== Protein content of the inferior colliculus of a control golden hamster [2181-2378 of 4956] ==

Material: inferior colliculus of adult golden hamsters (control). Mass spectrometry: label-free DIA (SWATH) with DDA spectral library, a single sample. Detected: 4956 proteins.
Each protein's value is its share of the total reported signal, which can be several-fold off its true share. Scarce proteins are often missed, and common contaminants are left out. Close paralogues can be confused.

2181. LOC101828171 – 40-kDa huntingtin-associated protein; 15 ppm
2182. Tstd3 – Sulfurtransferase; 14 ppm
2183. A0A3Q0CK87; 14 ppm
2184. A0A1U8BUD1; 14 ppm
2185. LOC101827256 – Plasmolipin; 14 ppm
2186. A0A1U8BVY0; 14 ppm
2187. Rab39b – small monomeric GTPase; 14 ppm
2188. Ncstn – Nicastrin; 14 ppm
2189. Lyplal1 – palmitoyl-protein hydrolase; 14 ppm
2190. Ctsv – Cathepsin L; 14 ppm
2191. A0A3Q0D778; 14 ppm
2192. Api5 – Apoptosis inhibitor 5; 14 ppm
2193. Rnf213 – E3 ubiquitin-protein ligase RNF213 isoform X1; 14 ppm
2194. Ppt1 – Palmitoyl-protein thioesterase 1; 14 ppm
2195. Tmed7 – Transmembrane emp24 domain-containing protein 7; 14 ppm
2196. Inpp5j – Phosphatidylinositol 4,5-bisphosphate 5-phosphatase A; 14 ppm
2197. A0A1U7R741; 14 ppm
2198. A0A3Q0D9A6; 14 ppm
2199. Atl2 – Atlastin-2 isoform X2; 14 ppm
2200. Gabbr1 – Gamma-aminobutyric acid type B receptor subunit 1; 14 ppm
2201. Emb – Embigin; 14 ppm
2202. A0A3Q0CUI3; 14 ppm
2203. Micu3 – Calcium uptake protein 3, mitochondrial isoform X1; 14 ppm
2204. A0A1U7QWN6; 14 ppm
2205. Eml6 – Echinoderm microtubule-associated protein-like 6 isoform X2; 14 ppm
2206. Dtymk – Thymidylate kinase; 14 ppm
2207. Ccdc93 – Coiled-coil domain-containing protein 93; 14 ppm
2208. Dctn5 – Dynactin subunit 5; 14 ppm
2209. Snx30 – Sorting nexin-30; 14 ppm
2210. A0A3Q0CKF9; 14 ppm
2211. Tdrkh – Tudor and KH domain-containing protein; 14 ppm
2212. Lpgat1 – Acyl-CoA:lysophosphatidylglycerol acyltransferase 1 isoform X1; 14 ppm
2213. Ppp1r21 – Protein phosphatase 1 regulatory subunit 21; 14 ppm
2214. Acot11 – Acyl-coenzyme A thioesterase 11; 14 ppm
2215. Gm2a – Ganglioside GM2 activator; 14 ppm
2216. A0A1U7QCS0; 14 ppm
2217. Fam114a2 – Protein FAM114A2 isoform X1; 14 ppm
2218. A0A1U8BW73; 14 ppm
2219. Maip1 – M-AAA protease-interacting protein 1, mitochondrial isoform X1; 14 ppm
2220. Top1 – DNA topoisomerase I; 14 ppm
2221. A0A1U7QNS8; 14 ppm
2222. A0A3Q0D0N0; 14 ppm
2223. A0A3Q0CH62; 14 ppm
2224. Pld2 – Phospholipase; 14 ppm
2225. Suox – Sulfite oxidase, mitochondrial; 14 ppm
2226. Vps13c – Vacuolar protein sorting-associated protein 13C isoform X1; 14 ppm
2227. Arhgap5 – Rho GTPase-activating protein 5; 14 ppm
2228. Hnrnph2 – Heterogeneous Nuclear ribonucleoprotein H2; 14 ppm
2229. Tcp11l1 – T-complex protein 11-like protein 1; 14 ppm
2230. A0A3Q0CY38; 14 ppm
2231. Arvcf – Armadillo repeat protein Deleted in velo-cardio-facial syndrome isoform X1; 14 ppm
2232. LOC101843430 – Cytochrome c oxidase subunit 7A1, mitochondrial; 14 ppm
2233. Pdp1 – [Pyruvate dehydrogenase [acetyl-transferring]]-phosphatase 1, mitochondrial; 14 ppm
2234. A0A1U8CDS2; 14 ppm
2235. Fbxo41 – F-box only protein 41; 14 ppm
2236. Fam136a – Protein FAM136A; 14 ppm
2237. A0A1U7RHG2; 14 ppm
2238. Scamp5 – Secretory carrier-associated membrane protein; 14 ppm
2239. Selenoi – Ethanolaminephosphotransferase 1; 14 ppm
2240. Trmt10c – tRNA methyltransferase 10 homolog C; 14 ppm
2241. Atg4b – Cysteine protease; 14 ppm
2242. Psip1 – PC4 and SFRS1-interacting protein; 14 ppm
2243. A0A1U8D3W0; 14 ppm
2244. Pcdh7 – Protocadherin-7 isoform X1; 13 ppm
2245. Ermn – Ermin; 13 ppm
2246. HCFC1 – Host cell factor 1; 13 ppm
2247. A0A1U8BVH0; 13 ppm
2248. A0A1U8CUW5; 13 ppm
2249. Exoc8 – Exocyst complex component 8; 13 ppm
2250. Nudt2 – Bis(5'-nucleosyl)-tetraphosphatase [asymmetrical]; 13 ppm
2251. Timm21 – Mitochondrial import inner membrane translocase subunit Tim21; 13 ppm
2252. Ranbp2 – E3 SUMO-protein ligase RanBP2; 13 ppm
2253. A0A3Q0D3F0; 13 ppm
2254. Tcea1 – Transcription elongation factor; 13 ppm
2255. Kif5a – Kinesin heavy chain isoform X2; 13 ppm
2256. Ghitm – Growth hormone-inducible transmembrane protein; 13 ppm
2257. A0A3Q0CFM9; 13 ppm
2258. Kctd14 – BTB/POZ domain-containing protein KCTD14; 13 ppm
2259. A0A3Q0CZZ0; 13 ppm
2260. Rasa1 – Ras GTPase-activating protein 1; 13 ppm
2261. Tbc1d17 – TBC1 domain family member 17; 13 ppm
2262. Exoc1 – Exocyst complex component 1; 13 ppm
2263. A0A3Q0D7U5; 13 ppm
2264. Reps1 – RalBP1-associated Eps domain-containing protein 1 isoform X5; 13 ppm
2265. Rragc – Ras-related GTP-binding protein; 13 ppm
2266. A0A3Q0D2S7; 13 ppm
2267. A0A1U7R708; 13 ppm
2268. A0A1U8D352; 13 ppm
2269. Rundc3a – RUN domain-containing protein 3A; 13 ppm
2270. A0A3Q0CTT8; 13 ppm
2271. Ssr4 – Translocon-associated protein subunit delta; 13 ppm
2272. A0A3Q0D8M8; 13 ppm
2273. Coq6 – Ubiquinone biosynthesis monooxygenase COQ6, mitochondrial; 13 ppm
2274. A0A3Q0D2P2; 13 ppm
2275. Stt3b – Dolichyl-diphosphooligosaccharide--protein glycosyltransferase subunit STT3B; 13 ppm
2276. A0A1U8C1L0; 13 ppm
2277. A0A1U7RGI4; 13 ppm
2278. Txndc5 – Thioredoxin domain-containing protein 5; 13 ppm
2279. Cyth3 – Cytohesin-3 isoform X1; 13 ppm
2280. Atl3 – Atlastin-3 isoform X1; 13 ppm
2281. A0A3Q0D0N3; 13 ppm
2282. LOC101824618 – NADH-cytochrome b5 reductase; 13 ppm
2283. Commd9 – COMM domain-containing protein 9; 13 ppm
2284. Hexb – Beta-hexosaminidase; 13 ppm
2285. Lamp1 – Lysosome-associated membrane glycoprotein 1; 13 ppm
2286. A0A3Q0CU44; 13 ppm
2287. Nfu1 – NFU1 iron-sulfur cluster scaffold homolog, mitochondrial; 13 ppm
2288. Serpinb8 – Serpin B8; 13 ppm
2289. Fxr1 – RNA-binding protein FXR1; 13 ppm
2290. CAD – Multifunctional protein CAD; 13 ppm
2291. A0A3Q0CH36; 13 ppm
2292. A0A1U7QED8; 13 ppm
2293. A0A3Q0CCG7; 13 ppm
2294. A0A1U7QL15; 13 ppm
2295. Nudt9 – ADP-ribose pyrophosphatase, mitochondrial; 13 ppm
2296. Eif2b5 – Translation initiation factor eIF2B subunit epsilon; 13 ppm
2297. Arl1 – ADP-ribosylation factor-like protein 1; 13 ppm
2298. Fbll1 – rRNA/tRNA 2'-O-methyltransferase fibrillarin-like protein 1; 13 ppm
2299. Vps52 – Vacuolar protein sorting-associated protein 52 homolog; 13 ppm
2300. Ubtf – Nucleolar transcription factor 1; 13 ppm
2301. Ptrh2 – Peptidyl-tRNA hydrolase 2, mitochondrial; 13 ppm
2302. Rasgrf1 – Ras-specific guanine nucleotide-releasing factor 1; 13 ppm
2303. Chid1 – Chitinase domain-containing protein 1; 13 ppm
2304. LOC101838215 – Aspartyl aminopeptidase; 13 ppm
2305. Acad10 – Acyl-CoA dehydrogenase family member 10; 13 ppm
2306. A0A3Q0CCI2; 13 ppm
2307. Hexa – Beta-hexosaminidase; 13 ppm
2308. Akap12 – A-kinase anchor protein 12 isoform X2; 12 ppm
2309. A0A3Q0DDL7; 12 ppm
2310. Trappc2l – Trafficking protein particle complex subunit 2-like protein; 12 ppm
2311. Chn1 – N-chimaerin; 12 ppm
2312. Vps53 – Vacuolar protein sorting-associated protein 53 homolog; 12 ppm
2313. Dhcr7 – 7-dehydrocholesterol reductase; 12 ppm
2314. A0A1U7Q8W7; 12 ppm
2315. Prpf4 – U4/U6 small nuclear ribonucleoprotein Prp4; 12 ppm
2316. Rftn2 – Raftlin-2 isoform X1; 12 ppm
2317. A0A3Q0CZ74; 12 ppm
2318. Ldhd – Probable D-lactate dehydrogenase, mitochondrial; 12 ppm
2319. A0A3Q0CZC1; 12 ppm
2320. Nqo1 – NAD(P)H dehydrogenase [quinone] 1; 12 ppm
2321. Ift122 – Intraflagellar transport protein 122 homolog; 12 ppm
2322. Lmcd1 – LIM and cysteine-rich domains protein 1; 12 ppm
2323. Dpp9 – dipeptidyl-peptidase IV; 12 ppm
2324. Ppm1g – Protein phosphatase 1G; 12 ppm
2325. Ist1 – IST1 homolog; 12 ppm
2326. Srprb – Signal recognition particle receptor subunit beta; 12 ppm
2327. Pank4 – 4'-phosphopantetheine phosphatase; 12 ppm
2328. A0A3Q0CYI3; 12 ppm
2329. Smu1 – WD40 repeat-containing protein SMU1; 12 ppm
2330. A0A1U8C1C6; 12 ppm
2331. Mpdz – Multiple PDZ domain protein; 12 ppm
2332. Gcn1 – EIF-2-alpha kinase activator GCN1 isoform X1; 12 ppm
2333. A0A1U8C8S7; 12 ppm
2334. Bcat2 – Branched-chain-amino-acid aminotransferase; 12 ppm
2335. A0A1U7Q5E0; 12 ppm
2336. Rprd1b – Regulation of nuclear pre-mRNA domain-containing protein; 12 ppm
2337. A0A3Q0D458; 12 ppm
2338. Lysmd1 – LysM and putative peptidoglycan-binding domain-containing protein 1; 12 ppm
2339. Nck1 – Cytoplasmic protein; 12 ppm
2340. HveC – Nectin-1; 12 ppm
2341. A0A3Q0CI71; 12 ppm
2342. Ppp2r5b – Serine/threonine-protein phosphatase 2A 56 kDa regulatory subunit; 12 ppm
2343. A0A3Q0CDP0; 12 ppm
2344. Timm29 – Mitochondrial import inner membrane translocase subunit Tim29; 12 ppm
2345. Rasgrp2 – RAS guanyl-releasing protein 2; 12 ppm
2346. Mtmr7 – Myotubularin-related protein 7 isoform X2; 12 ppm
2347. Lrrc40 – Leucine-rich repeat-containing protein 40; 12 ppm
2348. A0A3Q0DFK5; 12 ppm
2349. LOC106021394 – Programmed cell death protein 5; 12 ppm
2350. Mcam – Cell surface glycoprotein MUC18; 12 ppm
2351. Cstf2 – Cleavage stimulation factor subunit 2 isoform X2; 12 ppm
2352. Actl6b – Actin-like protein 6B; 12 ppm
2353. A0A3Q0D4Q7; 12 ppm
2354. Ptbp1 – Polypyrimidine tract-binding protein 1; 12 ppm
2355. Arfgef1 – Brefeldin A-inhibited guanine nucleotide-exchange protein 1 isoform X1; 12 ppm
2356. A0A3Q0D3C7; 12 ppm
2357. A0A3Q0CLT5; 12 ppm
2358. Map4k4 – non-specific serine/threonine protein kinase; 12 ppm
2359. Arhgef9 – Rho guanine nucleotide exchange factor 9; 12 ppm
2360. A0A3Q0D4L3; 12 ppm
2361. A0A1U7R1N4; 12 ppm
2362. HPP – Pregnancy protein 60 kDa; 12 ppm
2363. A0A3Q0CMP2; 12 ppm
2364. A0A3Q0CSL3; 12 ppm
2365. A0A1U8BTB4; 12 ppm
2366. A0A1U7QXU0; 12 ppm
2367. A0A3Q0CLJ3; 12 ppm
2368. Nudcd2 – NudC domain-containing protein 2; 12 ppm
2369. Fga – Fibrinogen alpha chain; 12 ppm
2370. A0A3Q0CS54; 12 ppm
2371. A0A3Q0D9F8; 12 ppm
2372. A0A3Q0CLI1; 12 ppm
2373. A0A1U7QIP0; 12 ppm
2374. Rbl2 – Retinoblastoma-like protein 2; 12 ppm
2375. Myo1b – Unconventional myosin-Ib; 12 ppm
2376. A0A1U8BVJ5; 12 ppm
2377. Agpat1 – 1-acyl-sn-glycerol-3-phosphate acyltransferase; 11 ppm
2378. Mrps9 – Small ribosomal subunit protein uS9m; 11 ppm